== SAOUHSC_02814 – Integral membrane protein in Staphylococcus aureus ==

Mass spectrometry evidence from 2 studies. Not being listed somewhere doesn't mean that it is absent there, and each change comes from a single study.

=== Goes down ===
  A549 cell infection environment vs TSB medium [ciprofloxacin-sensitive Staphylococcus aureus (strain NCTC 8325 background)]: 1.9-fold (n=3)
  monensin-resistant mutant 2 vs susceptible parent strain [Staphylococcus aureus USA300 JE2 strains grown in Mueller-Hinton broth]: 1.9-fold (n=2)
  monensin-resistant mutant 3 vs susceptible parent strain [Staphylococcus aureus USA300 JE2 strains grown in Mueller-Hinton broth]: 2.1-fold (n=2)
  monensin-resistant mutant 4 vs susceptible parent strain [Staphylococcus aureus USA300 JE2 strains grown in Mueller-Hinton broth]: 1.8-fold (n=2)